Thrsp Thyroid hormone-inducible hepatic protein, Rattus norvegicus

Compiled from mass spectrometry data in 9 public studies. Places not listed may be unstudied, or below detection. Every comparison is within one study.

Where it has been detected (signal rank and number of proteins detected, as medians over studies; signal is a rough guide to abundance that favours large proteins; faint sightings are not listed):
liver	#1300 of 2600 (7 studies, 850 to 2600)
testis	#1700 of 2900 (1 study)

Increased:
hearts of young Sprague-Dawley rats, males and females pooled; doxorubicin vs saline: 3.9-fold (n=6)
liver of adult female Wistar rats; pregnancy (day 18 of gestation) vs non-pregnant: 1.7-fold (n=7)
liver of rats; ZSF1 obese HFpEF vs WKY control: 3.2-fold (n=5)

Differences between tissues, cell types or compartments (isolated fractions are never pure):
Rattus norvegicus; liver vs brain: quantified only in liver (n=8, technical repeats)
Rattus norvegicus; testis vs liver, both fresh frozen: quantified only in liver frozen (n=4)